Chlamydomonas reinhardtii CHLRE_09g392208v5 – Uncharacterized protein

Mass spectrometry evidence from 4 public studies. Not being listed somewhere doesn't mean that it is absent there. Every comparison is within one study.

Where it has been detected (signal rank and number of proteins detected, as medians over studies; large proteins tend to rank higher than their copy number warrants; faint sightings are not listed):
  cultured cells [#2200 of 4000 (2 studies, 1400 to 3000)]

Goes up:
  Chlamydomonas reinhardtii CC-4349 cells grown photoautotrophically | very low CO2 (24 h) vs high CO2, in wild type | 3.7× (n=6)
  Chlamydomonas reinhardtii CC-4349 cells grown photoautotrophically | very low CO2 (24 h) vs high CO2, in CP12 deletion mutant | 2.5× (n=6)

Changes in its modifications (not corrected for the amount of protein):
  S423 phosphorylation (CHLRE_09g392208v5): Chlamydomonas reinhardtii cells grown photoautotrophically in TP medium (strains CC-124, CC-125 and CC-4375 IFT46::YFP) | high light for 24 h vs normal light | 3× higher (n=12)